Saccharomyces cerevisiae RRT2 – Diphthine methyltransferase

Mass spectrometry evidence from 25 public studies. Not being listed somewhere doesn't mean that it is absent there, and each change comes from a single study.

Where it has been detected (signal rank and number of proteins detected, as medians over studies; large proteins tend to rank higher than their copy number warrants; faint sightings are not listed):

cultured cells — rank 2300 of 3900 (21 studies, middle half 1600 to 2700)

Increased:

Saccharomyces cerevisiae cells | Hsf1 depletion with Msn2/Msn4 deletion vs wild type, at 37 °C for 60 min | 3.5-fold (n=3)
Saccharomyces cerevisiae anchor-away strain cells | 42 °C for 30 min vs 25 °C, Hsf1-depleted Msn2/4-deleted cells | 3.1-fold (n=3)
Saccharomyces cerevisiae cells | 2 h recovery vs YPE growth, wild type | 1.6-fold (n=3)
haploid Saccharomyces cerevisiae cells grown in SCD medium | prior heat shock vs no heat shock, 1 h glucose starvation | 2.1-fold (n=4)

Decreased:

soluble fraction of Saccharomyces cerevisiae cultures | 46 °C for 10 min vs 25 °C | 3.1-fold (n=3)
soluble fraction of Saccharomyces cerevisiae cultures | 46 °C for 30 min vs 25 °C | quantified only in 25 °C (n=3)
Saccharomyces cerevisiae cells | 42 °C for 60 min vs 25 °C, Hsf1-depleted Msn2/4-deleted cells | 2.4-fold (n=3)